proC – Pyrroline-5-carboxylate reductase, Pseudomonas aeruginosa

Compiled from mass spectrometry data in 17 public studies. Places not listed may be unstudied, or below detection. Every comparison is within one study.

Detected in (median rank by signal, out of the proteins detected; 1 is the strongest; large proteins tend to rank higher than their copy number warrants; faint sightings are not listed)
- cultured cells	rank 900 of 2800 (13 studies, middle half 770 to 1400)
- cultured cells (Pseudomonas aeruginosa with Pseudomonas phage WCHPA-P1)	rank 1000 of 3400 (1 study)
- cultured cells (Pseudomonas aeruginosa with Pseudomonas phage phiKZ)	rank 1400 of 3300 (1 study)
- intracellular in epithelial cells (Pseudomonas aeruginosa with Homo sapiens)	rank 1800 of 4200 (1 study)

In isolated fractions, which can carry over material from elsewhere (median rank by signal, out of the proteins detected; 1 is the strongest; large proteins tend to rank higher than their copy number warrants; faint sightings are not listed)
- cultured cells, soluble fraction	rank 620 of 2200 (1 study)

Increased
- Pseudomonas aeruginosa cultured in LB medium to early stationary phase; oxaborole-resistant mutant 5 vs wild type: 3.6-fold (n=4)
- Pseudomonas aeruginosa cultured in LB medium to early stationary phase; oxaborole-resistant mutant 7 vs wild type: 4.2-fold (n=4)
- Pseudomonas aeruginosa cultured in LB medium to early stationary phase; oxaborole-resistant mutant 10 vs wild type: 4.2-fold (n=4)
- Pseudomonas aeruginosa cultured in LB medium to early stationary phase; oxaborole-resistant mutant 11 vs wild type: 4.2-fold (n=4)

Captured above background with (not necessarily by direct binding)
- probe-labelled, biotin-enriched proteins from Pseudomonas aeruginosa PAO1 cells; heme probe IW39 vs DMSO, cells grown in minimal medium: 3.5-fold (n=4)
- probe-labelled, biotin-enriched proteins from Pseudomonas aeruginosa PAO1 cells; heme probe IW28 vs DMSO: 2.7-fold (n=4)